# Ikbkap (Elongator complex protein 1) in Rattus norvegicus

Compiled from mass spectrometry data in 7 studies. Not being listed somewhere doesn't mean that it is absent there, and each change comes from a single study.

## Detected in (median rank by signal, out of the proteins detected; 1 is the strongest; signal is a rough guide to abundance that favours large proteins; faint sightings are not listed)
neurointermediate lobe of pituitary  no. 250 of 7800 (1 study)
Sertoli cells  no. 440 of 4400 (1 study)
spermatocytes  no. 730 of 4300 (1 study)
cardiomyocytes  no. 920 of 5500 (1 study)
spermatids  no. 840 of 4200 (1 study)
left atrium  no. 1200 of 5600 (1 study)
right atrium  no. 1200 of 5700 (1 study)
right ventricle  no. 1300 of 5300 (1 study)
left ventricle  no. 1500 of 5400 (1 study)
cardiomyocyte-neuron co-culture  no. 1100 of 2500 (1 study)
R28 cells  no. 1900 of 4200 (1 study)

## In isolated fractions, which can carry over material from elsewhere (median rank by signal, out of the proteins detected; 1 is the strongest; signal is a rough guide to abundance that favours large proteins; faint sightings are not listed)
L6 myoblasts, membranes  no. 750 of 6200 (1 study)